A0A287SHT8 (Tubulin beta chain), Hordeum vulgare

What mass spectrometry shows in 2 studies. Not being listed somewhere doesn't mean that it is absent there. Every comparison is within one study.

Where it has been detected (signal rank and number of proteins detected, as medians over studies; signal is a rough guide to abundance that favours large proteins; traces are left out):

  root | rank 130 of 1900 (1 study)
  shoot | rank 170 of 1800 (1 study)

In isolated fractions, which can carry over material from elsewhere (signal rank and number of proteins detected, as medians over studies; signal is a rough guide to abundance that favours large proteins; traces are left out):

  root tip, chromosomes | rank 200 of 3400 (1 study)